Plasmodium falciparum PF3D7_0528700, Peptidyl-prolyl cis-trans isomerase

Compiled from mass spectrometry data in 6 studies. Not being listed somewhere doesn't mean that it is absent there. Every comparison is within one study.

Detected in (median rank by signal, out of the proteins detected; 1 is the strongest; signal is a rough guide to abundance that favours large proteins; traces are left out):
- stage V gametocytes; rank 120 of 2300 (1 study)
- cultured cells; rank 900 of 3800 (2 studies, 510 to 1300)
- cultured cells (Plasmodium falciparum with Homo sapiens); rank 1300 of 2500 (1 study)
- gametocytes; rank 2100 of 4700 (1 study)
- asexual blood stage (Plasmodium falciparum with Homo sapiens); rank 3400 of 5900 (1 study)

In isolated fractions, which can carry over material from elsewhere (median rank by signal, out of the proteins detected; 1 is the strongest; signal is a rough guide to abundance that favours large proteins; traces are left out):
- gametocytes, 45-60% sucrose fraction; rank 470 of 1700 (1 study)